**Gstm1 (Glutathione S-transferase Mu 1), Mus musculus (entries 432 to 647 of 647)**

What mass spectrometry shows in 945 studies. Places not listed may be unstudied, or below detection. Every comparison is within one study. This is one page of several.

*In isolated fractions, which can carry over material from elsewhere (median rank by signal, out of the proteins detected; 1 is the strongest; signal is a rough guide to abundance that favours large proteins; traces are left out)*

* skeletal muscle, myofibrillar fraction — #310 of 1100 (1 study)
* heart, mitochondria — #380 of 1600 (4 studies, 200 to 570)
* 3T3-J2 fibroblasts, culture medium — #320 of 1100 (1 study)
* embryonic stem cells, nucleus — #630 of 4200 (1 study)
* kidney, integral membranes — #420 of 1700 (1 study)
* bone marrow-derived macrophages, phagosomes — #520 of 2100 (1 study)
* forebrain, integral membranes — #500 of 1900 (1 study)
* liver, pericentric heterochromatin — #530 of 2100 (1 study)
* cerebellum, synaptic membranes — #690 of 3000 (1 study)
* iKras PDAC cells, OOPS organic phase — #690 of 2800 (1 study)
* brain, nucleus — #740 of 3100 (1 study)
* dermal microvascular endothelial cells, extracellular vesicles — #780 of 3300 (1 study)
* tail tendon, soluble fraction — #690 of 2600 (1 study)
* small intestinal epithelial cells, cytosol — #1000 of 4900 (1 study)
* embryonic stem cells, cytosol — #870 of 3300 (1 study)
* frontal cortex, synaptosomes — #840 of 3000 (1 study)
* retina photoreceptor segments, photoreceptor segments — #850 of 3000 (1 study)
* primary myoblasts, cytoplasm — #1000 of 3800 (1 study)
* brown adipose tissue, mitochondria — #1100 of 4300 (1 study)
* embryonic stem cells, chromatin — #1700 of 7900 (1 study)
* cortical neuron soma, soma — #1500 of 5800 (1 study)

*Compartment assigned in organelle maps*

* cytosol — E14TG2a cells
* cytoplasm — liver

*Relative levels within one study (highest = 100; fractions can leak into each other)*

* liver 100, lung 46, heart 34, kidney 32, down to spleen 20
* liver 100, kidney 26, brain 16
* lung 100, kidney 52, spleen 10, thymus 2
* BV-2 cells 100, microglia 62, cultured microglia 36
* liver 100, kidney 40, brain 20
* liver 100, heart 44, lung 42, skeletal muscle 35, down to small intestine 3
* dorsal spinal cord 100, sciatic nerve 74, paw skin 64, dorsal root ganglion 25
* fractions of neural stem cells: cytosol 100, whole 66, nucleus 11

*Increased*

* secreted proteins in concentrated culture supernatant of mouse 9091 pancreatic cancer cells | trametinib plus nintedanib (3 days) vs untreated | 4.8× (n=3)
* secreted proteins in concentrated culture supernatant of mouse 9091 pancreatic cancer cells | trametinib plus nintedanib (7 days) vs untreated | 5.9× (n=3)
* primary B cells from mouse lymph nodes, activated in culture | rapamycin vs no rapamycin, both with anti-IgM + anti-CD40 + IL-4 | 1.6× (n=3)
* splenic CD23+ B cells from mice, purified and stimulated in vitro | TLR9 ligand added vs none, in wild-type B cells stimulated with anti-IgM and anti-CD40 | 1.8× (n=4)
* splenic CD23+ B cells from mice, purified and stimulated in vitro | TLR9 ligand added vs none, in Rock1 knockout B cells stimulated with anti-IgM and anti-CD40 | 1.9× (n=4)
* single pre-implantation mouse embryos | mTOR inhibitor (2 days) vs normal E4.5 | 2.5× (n=5)
* single pre-implantation mouse embryos | mTOR inhibitor (5 days) vs normal E4.5 | 3.2× (n=4)
* blood plasma of C57BL/6J wild-type mice | Candida albicans infection vs naive, in wild-type mice | 30× (n=6)
* blood plasma of 8-week-old C57BL/6J wild-type mice | yeast infection (72 h) vs naive, in wild-type mice | 30× (n=6)
* blood plasma of C57BL/6 (Black) mice | 5 days after Trypanosoma brucei brucei infection vs before infection, in control Black mice | 7.4× (n=4)
* blood plasma of haptoglobin-knockout mice | 5 days after Trypanosoma brucei brucei infection vs before infection, in haptoglobin-knockout mice | 4× (n=4)
* conditioned medium (secretome) of cultured wild-type mouse bone marrow-derived macrophages | M1 polarisation vs M0, wild-type macrophages | 1.9× (n=4)
* cortex and hippocampus of mouse brain | Lamp2a knockout vs wild type | 1.6× (n=3)
* brain of C57BL/6J mice | 4 weeks vs 1 week of age | 2.4× (n=9)
* crude synaptic vesicle fraction from brains of mice | 3 months vs 1 month old, wild type | 1.5× (n=3)
* crude synaptic vesicle fraction from brains of mice | 10 months vs 1 month old, wild type | 1.7× (n=3)
* brainstem of 10-day-old mice | Pex2 knockout vs control | 1.8× (n=5)
* C2C12 mouse myoblast cell lysates | Igf2 GGCT motif deletion vs wild type | 1.8×
* cultured Kras-driven mouse cancer cells (PMXS vector control line) | 24 h starvation vs untreated | 1.5× (n=3)
* mouse CD8 T cells activated and expanded in culture for 8 days | Dot1l knockout vs wild type | 6.9× (n=4)
* mouse CD8 T cells activated and expanded in culture for 8 days | SGC-0946 vs DMSO | 4× (n=4)
* cerebellum of 10-day-old mice | Pex2 knockout vs control | 1.7× (n=5)
* mouse E14 embryonic stem cells | mTOR inhibitor (48 h) vs untreated | 1.8× (n=3)
* medium conditioned for 24 h by gonadal white adipose tissue adipocytes from high-fat-diet-fed mice | medium from Atg7 knockout adipocytes vs medium from wild type adipocytes, both on high-fat diet | 2.4× (n=4)
* heart tissue of mice | heterozygous Chchd10 mutant knock-in vs wild type | 2.8× (n=4)
* mouse Hepa1-6 hepatoma cells | 6-AN/Cys@ZIF-8 (24 h) vs untreated | 1.7× (n=4)
* hippocampus of female mice | Tg-SwDI vs wild type, both placebo treated | 1.3× (n=4)
* neutrophils differentiated from mouse Hoxb8 cells for 4 days vs mouse Hoxb8 cell-derived progenitors, before differentiation | day 4 neutrophils vs day 0 progenitors, control cells | 2.5× (n=3)
* immortalized bone-marrow-derived macrophages from mice | Pam3CSK4 priming then transfected Kdo2-lipid A vs untreated | 1.5× (n=3)
* mouse small intestinal organoids grown in culture | hymeglusin vs untreated control | 2.2× (n=3)
* mitochondria-enriched fractions from early-passage intestinal organoids of C57BL/6 mice | Keap1 knockdown vs wild type | 3.6× (n=3)
* mini-gut organoids grown from mouse Lgr5+ intestinal stem cells in Matrigel | differentiated enterocyte-like state (Wnt inhibition with IWP-2) vs crypt-like state (Wnt stimulation with CHIR99021) | 7.6× (n=3)
* culture medium of mini-gut organoids grown from mouse Lgr5+ intestinal stem cells | differentiated enterocyte-like state (Wnt inhibition with IWP-2) vs crypt-like state (Wnt stimulation with CHIR99021) | 3.8× (n=2)
* mini-gut organoids grown in Matrigel from mouse Lgr5+ intestinal stem cells | differentiated (Wnt inhibition, IWP-2) vs crypt-like (Wnt stimulation, CHIR99021) | 7.5× (n=3)
* kidney of C57BL/6J mice | 4 weeks vs 1 week of age | 6.4× (n=10)
* Slc33a1 knockout KPK mouse lung cancer cells | Slc33a1 knockout with empty vector vs Slc33a1 cDNA add-back | 1.3× (n=3)
* whole lenses of postnatal day 1 C57BL/6J mice vs whole lenses of embryonic day 15.5 C57BL/6J mice | postnatal day 1 vs embryonic day 15.5, wild type | 2.6× (n=3)
* whole lenses of postnatal day 30 C57BL/6J mice vs whole lenses of postnatal day 1 C57BL/6J mice | postnatal day 30 vs postnatal day 1, wild type | 2× (n=3)
* Lin-negative leukemia stem cells sorted from spleens of leukemic mice | Slc6a6 (TauT) knockout vs wild type | 4.6× (n=5)
* livers of 5-week-old HyD-LIR flox/flox mice | hepatocyte-specific HyD-LIR-Venus expression (Alb-Cre) vs HyD-LIR flox/flox control without Cre | 7.8×
* liver of mice fed a choline-deficient, L-amino acid-defined, high-fat diet | CGI-58 ASO vs control ASO, both on CDAHFD | 1.9× (n=6)
* liver of adult C57BL/6 mice | NRF1 knockout vs control | 1.6× (n=12)
* liver of C57BL/6J mice | 4 weeks vs 1 week of age | 7.5× (n=10)
* livers of adult female mice after 24 h fasting | hepatocyte Tsc1 knockout with RagA GTP vs wild type | 2.1× (n=4)
* liver of Ldlr-deficient mice | high-fat diet vs regular chow diet, 6 months | 1.5× (n=6)
* cytoplasmic fraction of livers from 3-month-old C57BL/6 mice | hepatocyte-specific Atg7 knockout vs control | 6.4×
* cytoplasmic fraction of livers from 3-month-old C57BL/6 mice | hepatocyte Atg7 knockout with p62 S351A vs control | 4.9×
* liver of mice | with gut microbiota vs germ-free, both fed high oleic safflower oil diet | 1.6× (n=5)
* quiescent primary lung fibroblasts from mice, grown to confluence in culture | 450 mOsm/l medium vs 350 mOsm/l control, both at 37 °C | 1.3× (n=2)
* microdissected small cell lung cancer tumor areas from formalin-fixed lungs of RPF genetically engineered mice | cisplatin-treated alveolar lesions vs vehicle-treated central lesions | 2.6× (n=3)
* mouse lung tumor-derived cells expressing Eml4-Alk variant 3 | lorlatinib vs DMSO | 2.1× (n=4)
* mouse macrophages in culture | Neisseria OMVs (50 µg/mL, 24 h) vs PBS | 1.8× (n=3)
* matrix vesicles isolated from extracellular matrix of MC3T3-E1 mouse osteoblast cultures | day 21 vs day 7 of osteogenic differentiation | 1.3× (n=3)
* mouse MH22a hepatoma cells | tirapazamine-resistant subline (kept in 5 µM tirapazamine) vs parental line | 2.4× (n=3)
* purified monocytic myeloid-derived suppressor cells differentiated ex vivo from bone marrow of C57BL/6 mice vs ex vivo differentiated bone marrow-derived myeloid cells of C57BL/6 mice cultured in B16F0-MCSF conditioned medium | monocytic MDSC vs TAM | 2.9× (n=3)
* oocytes isolated from mouse ovaries | postnatal day 10 vs day 5 | 1.8× (n=6)
* islets of Langerhans from young adult mice | beta-cell Atg7 knockout vs littermate control | 1.5× (n=3)
* RAW264.7-Dox-Cas9 mouse macrophage cells with Cas9 induced by doxycycline | Psmb7 knockout vs ROSA control knockout, untreated | 1.5× (n=3)
* RAW264.7-Dox-Cas9 mouse macrophage cells with Cas9 induced by doxycycline | Psmb7 knockout vs ROSA control knockout, both stimulated with LPS | 1.7× (n=3)
* neural retina of mice | AdipoR1 knockout vs wild type | 1.6× (n=6)
* retinas of young adult C57BL/6J mice raised in the dark until P28 then in cyclic light | rd10 retinal degeneration vs wild type | 2.3× (n=6)
* sorted male germ cells from mouse testis | round spermatids vs late diplotene spermatocytes | 3× (n=3)
* small intestinal crypts of young mice | dietary restriction vs ad libitum feeding | 2.4× (n=4)
* spleen of C57BL/6J mice | 4 weeks vs 1 week of age | 1.7× (n=10)
* tears of adult female mice | corneal abrasion (18 h) vs basal, in Pax6+/+ mice | 1.9× (n=5)
* tears of adult male mice | corneal abrasion (18 h) vs basal, in Pax6+/- mutant mice | 2.3× (n=5)
* tears of adult female mice | Pax6+/- mutant vs Pax6+/+ control, basal tears | 2.1× (n=5)
* testes of adult mice | Mov10l1 conditional knockout vs littermate control | 1.6× (n=5)
* testis of six-week-old male C57 mice | NHWD870 (4 mg/kg, 3 weeks) vs untreated | 1.4× (n=3)

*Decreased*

* conditioned medium of lethally irradiated mouse 3T3-J2 fibroblast feeder cells | low-quality vs standard-quality feeder layer, medium at 6 h | 3.2× (n=3)
* adipocyte-derived extracellular vesicles from epididymal white adipose tissue of male C57BL/6J mice, isolated by size-exclusion chromatography | obese vs lean mice, SEC-isolated AdEVs | 1.9× (n=4)
* aorta segments of adult male Apoe-/- mice | angiotensin II infusion vs saline | 2.2× (n=48)
* aorta segments of adult male Ldlr-/- mice | angiotensin II infusion vs saline | 2.5× (n=48)
* aorta of Ldlr-deficient mice | high-fat diet vs regular chow diet, 6 months | 2.1× (n=4)
* whole aorta of Srf-floxed mice treated with tamoxifen | angiotensin II infusion vs no angiotensin II, in control mice | 1.8× (n=6)
* aortic arch of 10-week-old mice (formalin-fixed, paraffin-embedded) | LmnaG609G/G609G progeria (Mmp13+/+) vs wild type | 2× (n=5)
* primary B cells from mouse lymph nodes, activated in culture | LPS + IL-4 stimulation vs naive | 3× (n=3)
* primary B cells from mouse lymph nodes | activated vs naive | 1.9× (n=3)
* CD19+ B cells sorted from lymph nodes of adult C57BL/6 mice | LPS and IL-4 (24 h) vs naive | 2.7× (n=3)
* B cells purified from lymph nodes of adult C57BL/6 mice | anti-CD40 (40 h) vs naive | 1.7× (n=3)
* B cells purified from lymph nodes of adult C57BL/6 mice | anti-CD40 + IL-4 (40 h) vs naive | 4.4× (n=3)
* B cells purified from lymph nodes of adult C57BL/6 mice | anti-IgM (40 h) vs naive | 7.2× (n=3)
* B cells purified from lymph nodes of adult C57BL/6 mice | anti-IgM + anti-CD40 (40 h) vs naive | 8.1× (n=3); this study has 2 more such comparisons
* biceps femoris muscle of young mice | voluntary wheel running vs sedentary, female mice at ZT4 | 1.6× (n=3)
* FACS-sorted blood progenitor cells from mice | GATA-2 -77 enhancer mutant vs wild type | 3.3× (n=3)
* sorted CD45-intermediate B220-intermediate IgM-negative pro- and pre-B cell precursors from bone marrow of mice | leukemia with heterozygous mutant IL7R vs control pro/pre-B cells | 1.6× (n=3)
* bronchoalveolar lavage fluid of mice after intratracheal instillation | carbon black (162 µg, day 1) vs vehicle control | 88× (n=3)
* bronchoalveolar lavage fluid of mice | LPS (48 h) vs unchallenged, wild type mice | 4×
* bronchoalveolar lavage fluid of mice | LPS (48 h) vs unchallenged, mannose receptor knockout mice | 3.9×
* conditioned serum-free medium of differentiated C2C12 myotubes | insulin (10 nM, 6 h) vs untreated | 1.8× (n=5)
* carotid artery and aortic vessel segments of ApoE-/- C57BL/6J mice on a high-fat diet after tandem stenosis surgery | unstable plaque vs healthy plaque-free artery | 2.2× (n=8)
* primary CD4+ T cells from mice transduced with an empty vector | CD3/CD28 activation for 48 h vs non-stimulated, empty vector | 1.7× (n=4)
* CD8+ T cells from wild-type mice | CD3/CD28 stimulation for 48 h vs not stimulated, Foxk1 knockout | 2.1× (n=4)
* cochleae of male BALB/c mice vs cochleae of adult male BALB/c mice | neonatal vs normal-hearing adult | 4.5× (n=3)
* decellularized extracellular matrix of colon from mice | DSS colitis day 80 vs healthy | 3.1× (n=5)
* isolated colonic epithelial cells of mice | Citrobacter rodentium infection (14 days) vs uninfected, in epithelial Dhps-deleted mice | 2.6× (n=3)
* isolated colonic epithelial cells of mice | epithelial Dhps deletion vs floxed control, both infected with Citrobacter rodentium | 2.6× (n=3)
* EpCAM+ colonic epithelial cells sorted from distal colon of C57BL/6 mice | wild-type C. rodentium-attached cells (6 dpi) vs uninfected | 3.1× (n=3)
* EpCAM+ colonic epithelial cells sorted from distal colon of C57BL/6 mice | CRM12 C. rodentium-attached cells (6 dpi) vs uninfected | 2.5× (n=3)
* distal colon of mice | treated vs untreated | 1.8× (n=8)
* immortalized mouse embryonic fibroblasts | Clpp knockout vs control, both with non-targeting siRNA | 1.7× (n=3)
* mouse embryonic stem cells (E14TG2a) differentiated towards epiblast-like cells | 48 h of epiblast-like cell induction vs untreated | 1.5× (n=4)
* mouse embryonic stem cells (E14TG2a) differentiated towards epiblast-like cells | 72 h of epiblast-like cell induction vs untreated | 2.4× (n=4)
* mouse E14Tg2a embryonic stem cells | serum/LIF steady state vs 2iL ground state | 1.6× (n=3)
* mouse E14Tg2a embryonic stem cells | 2iL to serum/LIF for 3 days vs 2iL | 1.8× (n=3)
* epididymal visceral white adipose tissue of mice | 8 weeks high-fat diet vs 8 weeks regular chow | 2.4× (n=5)
* epididymal visceral white adipose tissue of mice | 4 weeks high-fat diet then 4 weeks chow vs 8 weeks regular chow | 1.8× (n=5)
* gastrocnemius muscle of adult male mice | COX10 knockout vs wild type | 1.7× (n=3)
* mouse embryonic stem cell-derived gastruloids | 96 h vs 0 h | 1.5× (n=3)
* mouse embryonic stem cell-derived gastruloids | 120 h vs 0 h | 1.5× (n=3)
* hearts of 26-day-old Bud23 fl/fl mice | Bud23 knockout (Mck-Cre) vs Cre-negative littermate control | 1.9× (n=3)
* ultrapure mitochondria isolated from hearts of 17-week-old mice | Ssbp1 knockout vs control | 1.4× (n=5)
* hearts of C57BL/6J mice | Ant1 knockout vs wild type | 1.8× (n=3)
* conditioned medium (secretome) of cultured wild-type mouse hepatocytes | TGFB1 vs untreated, in wild-type hepatocytes | 1.5× (n=4)
* organotypic hippocampal slice cultures from C57BL/6 mouse pups | Sindbis-eGFP vector (72 h) vs PBS injection | 1.8× (n=6)
* hippocampus of mice | Nrf2 knockout vs wild type | 2.8× (n=6)
* immortalised bone marrow-derived macrophages (iBMDM) from mice, control sgRNA | LPS (6 h) vs untreated | 1.6× (n=4)
* immortalised bone marrow-derived macrophages (iBMDM) from mice, control sgRNA | LPS (12 h) vs untreated | 1.5× (n=4)
* immortalized mouse macrophages (wild type) | LPS (6 h) vs untreated | 1.9× (n=3)
* immortalized mouse macrophages with CRISPR MARCKS knockout | LPS (6 h) vs untreated, in MARCKS knockout cells | 1.9× (n=3)
* immortalized mouse macrophages with CRISPR MARCKS knockout | LPS (24 h) vs untreated, in MARCKS knockout cells | 1.9× (n=3)
* inguinal white adipose tissue of adult male C57BL/6J mice | high-fat diet-induced obesity vs chow-fed control | 2.2× (n=5)
* intestinal epithelial cells isolated from the colon of mice | wild-type Citrobacter rodentium infection vs uninfected | 2.6× (n=2)
* mitochondria-enriched fractions from early-passage intestinal organoids of C57BL/6 mice | Nrf2 knockout vs wild type | 8.4× (n=3)
* kidney of adult mice | unilateral ureteral obstruction vs sham operation | 2.5× (n=5)
* whole lenses of postnatal day 1 C57BL/6J mice | K6W-Ub transgenic vs wild type, at postnatal day 1 | 1.5× (n=3)
* leukemia stem cell-enriched GFP+Kit+ bone marrow cells from mice transplanted with LSK cells transduced with an oncogene | AML1-ETO-driven vs MLL-AF9-driven leukemia | 3.4× (n=4)
* mitochondria isolated from liver of adult C3H/HeJ mice | DEN-induced tumor vs saline-treated liver | 1.7× (n=8)
* mitochondria isolated from liver of adult C3H/HeJ mice | DEN-induced tumor vs nontumor tissue of DEN-treated mice | 1.5× (n=9)
* liver of C57BL/6N-background mice | Apc/Smad4 intestinal cancer cachexia vs wild-type littermates, females | 1.7× (n=2)
* liver of C57BL/6N-background mice | Apc/Smad4 intestinal cancer cachexia vs wild-type littermates, males | 1.7× (n=2)
* liver of BALB/c nude mice | SEKI melanoma xenograft cachexia vs tumour-free controls, females | 1.8× (n=2)
* liver of BALB/c nude mice | SEKI melanoma xenograft cachexia vs tumour-free controls, males | 1.7× (n=2)
* liver of LAP-tTA/tetO-MYC mice | MYC-driven hepatocellular carcinoma (MYC on) vs normal liver (MYC off) | 26× (n=9)
* liver of mice | HPRT1 DsiRNA lipid nanoparticles vs no lipid nanoparticles, wild type | 2.1× (n=3)
* liver of adult male C57BL/6J mice | high-fat diet vs normal chow diet | 2.8× (n=2)
* liver of male C57BL/6J mice | cold (5 °C) vs thermoneutral (30 °C), 3 weeks | 1.8× (n=8)
* cytoplasmic fraction of livers from 3-month-old C57BL/6 mice | p62 T352A knock-in vs p62 wild type, both with hepatocyte Atg7 knockout | 4.6×
* liver of adult male CD2F1 mice | C26 tumour-bearing cachexia vs PBS control, both vehicle-treated | 1.9× (n=4)
* lung tissue of mice | bleomycin-induced fibrosis at day 28 vs healthy day 0 | 2.1× (n=4)
* lung tissue of mice | bleomycin vs saline, in Vcan heterozygous mice | 2.4× (n=3)
* lung of adult C57BL/6J mice | bleomycin (21 days) vs PBS, in wild type | 1.7× (n=3)
* quiescent primary lung fibroblasts from mice, grown to confluence in culture | 32 °C vs 37 °C, both in 350 mOsm/l medium | 1.4× (n=2)
* cultured primary mouse mast cells | IL-4 vs untreated | 2.5× (n=4)
* cultured primary mouse mast cells | IgE and IL-4 vs untreated | 2.5× (n=4)
* cultured primary mouse mast cells | IL-4 and IL-33 vs untreated | 1.9× (n=4)
* mouse MBEC4 brain microvascular endothelial cells | low arginine vs normal arginine medium, both with DMSO | 1.8× (n=3)
* mouse MBEC4 brain microvascular endothelial cells | low arginine vs normal arginine medium, both with GCN2iB | 1.8× (n=3)
* mouse embryonic fibroblast (MEF) cells | osmotic stress (sucrose 450 mosm/L, 24 h) vs control medium, both mock transfected | 1.6× (n=5)
* mouse NIH-3T3 fibroblasts | valinomycin vs vehicle | 3.3× (n=3)
* mouse NIH/3T3 fibroblasts | cycloheximide vs control | 1.6× (n=4)
* NIH3T3 mouse fibroblast stable clones expressing human Erk1 | Erk1 R84H vs wild-type Erk1, day 3 | 1.7× (n=3)
* oocytes isolated from mouse ovaries | postnatal day 15 vs day 10 | 3× (n=6)
* right ventricle of mice | Pkp2 conditional knockout vs control | 1.6× (n=5)
* superior mesenteric artery of 14-week-old mice | smooth muscle-specific LRP1 knockout vs wild type | 3× (n=4)

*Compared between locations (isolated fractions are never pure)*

* Mus musculus brain | MDVs vs parental mitochondria, PINK1 wild-type | 5× lower (n=3)
* Mus musculus brain | MDVs vs parental mitochondria, PINK1 knockout | 4.6× lower (n=3)
* Mus musculus synaptic membranes | cerebellum vs hippocampus, males | 3.4× higher (n=4)
* Mus musculus | secretory progenitors and deep crypt secretory cells vs stem cells | 2.3× lower (n=3)
* Mus musculus | cTECs vs mTECs | 1.3× lower (n=3)
* Mus musculus | dentate gyrus granule cells vs CA pyramidal cells | 1.5× higher (n=2)
* Mus musculus | dorsal spinal cord vs dorsal root ganglia | 4.1× higher (n=6)
* FACS-sorted cells from mouse embryonic stem cell-derived gastruloids | BFP-positive vs reporter-negative cells | 6.1× higher (n=3)
* FACS-sorted cells from mouse embryonic stem cell-derived gastruloids | RFP-positive vs reporter-negative cells | 1.8× higher (n=3)
* Mus musculus ribosomes | kidney vs liver | 3× lower (n=4)
* Mus musculus | kidney vs brain | 1.6× higher (n=2)
* Mus musculus | kidney vs brain | 1.9× higher (n=2)
* Mus musculus nuclear extract | kidney vs liver, ZT10 | 3.4× lower (n=3)
* Mus musculus | abscess vs cortex, 4 days post infection | 3.3× lower (n=3)
* hepatocytes sorted by CD73 and E-cadherin from mouse liver | lobule layer 8 vs lobule layer 1 | 2× lower (n=5)
* Mus musculus | liver vs kidney | 3.1× higher (n=4)
* Mus musculus | liver vs brain | 6.2× higher (n=2)
* Mus musculus | liver vs brain | 4.9× higher (n=2)
* Mus musculus membranes | lung vs liver | 7.8× lower (n=3)
* Mus musculus nuclear extract | lung vs liver, ZT10 | 3.4× lower (n=3)
* Mus musculus | mesangial cells vs endothelial cells | 2× higher (n=5)
* mouse neural stem cells | nucleus vs whole cell input | 4.9× lower (n=4)
* mouse neural stem cells | nucleus vs cytosol | 7.7× lower (n=4)
* Mus musculus | sorted mast cells vs total peritoneal exudate cells | 10× higher (n=6)
* Mus musculus | preCFU-E vs preMegE, both wild type | 1.8× lower (n=3)
* Mus musculus | epithelial cell-enriched fraction vs whole jejunum tissue | 5× lower (n=9)
* Mus musculus | thymus vs spleen | 6.5× lower (n=3)

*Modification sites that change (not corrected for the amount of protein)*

* S27 phosphorylation (P10649): liver of mice | long-acting glucagon analogue vs vehicle, chow diet | 2.4× lower (n=4)
* S67 phosphorylation (P10649): mouse 3T3-L1 adipocytes differentiated in culture | dexamethasone vs untreated, both insulin-stimulated | 1.5× lower (n=4)
* S67 phosphorylation (P10649): mouse 3T3-L1 adipocytes differentiated in culture | dexamethasone vs untreated, both unstimulated | 1.5× lower (n=4)